# PF3D7_0615400 – Ribonuclease, putative in Plasmodium falciparum

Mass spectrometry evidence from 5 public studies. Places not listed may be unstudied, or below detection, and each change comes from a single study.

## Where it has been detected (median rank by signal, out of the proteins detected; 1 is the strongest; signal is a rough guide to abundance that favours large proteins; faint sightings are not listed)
gametocytes  #1300 of 4300 (1 study)
cultured cells  #1800 of 3800 (2 studies, 1500 to 2100)
asexual blood stage (Plasmodium falciparum with Homo sapiens)  #2500 of 5900 (1 study)
cultured cells (Plasmodium falciparum with Homo sapiens)  #1700 of 2500 (1 study)

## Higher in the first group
GID2 knockout vs wild type [Plasmodium falciparum parasites in cultured human red blood cells, whole cell lysate]: 1.7× (n=5)

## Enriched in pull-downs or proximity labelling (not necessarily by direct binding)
PhIL1-BirA-GFP with biotin vs wild-type 3D7 with biotin [streptavidin pull-downs from Plasmodium falciparum PfPhIL1-BirA-GFP blood-stage parasites vs streptavidin pull-downs from Plasmodium falciparum 3D7 blood-stage parasites]: 2.6× (n=2)